# Tropomyosin alpha-1 chain-like protein (H671_1g1638) in Cricetulus griseus

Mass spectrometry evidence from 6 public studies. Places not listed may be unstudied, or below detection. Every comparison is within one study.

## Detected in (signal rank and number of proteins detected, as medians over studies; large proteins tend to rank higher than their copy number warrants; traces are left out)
  CHO-K1 cells [rank 260 of 3700 (4 studies, 41 to 2000)]
  CHO cells [rank 410 of 1100 (1 study)]
  CHO-K1GS cells [rank 1800 of 4700 (1 study)]

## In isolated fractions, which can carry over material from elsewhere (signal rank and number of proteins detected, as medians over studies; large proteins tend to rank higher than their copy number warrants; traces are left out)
  CHO cells, subcellular fractions pooled [rank 350 of 4600 (1 study)]